## arf2a (ADP-ribosylation factor), Danio rerio [Q7ZUA0]

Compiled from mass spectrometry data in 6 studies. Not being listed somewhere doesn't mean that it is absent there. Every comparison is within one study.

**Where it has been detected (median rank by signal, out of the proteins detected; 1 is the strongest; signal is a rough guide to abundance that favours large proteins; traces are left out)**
- PAC2 cells  #180 of 6400 (1 study)
- sperm  #330 of 4700 (1 study)
- liver  #480 of 5200 (1 study)
- atrium  #770 of 5300 (1 study)
- ventricle  #810 of 5000 (1 study)
- eye  #830 of 2700 (1 study)

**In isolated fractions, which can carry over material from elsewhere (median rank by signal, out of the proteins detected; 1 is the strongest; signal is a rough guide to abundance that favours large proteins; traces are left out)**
- brain, myelin  #140 of 480 (1 study)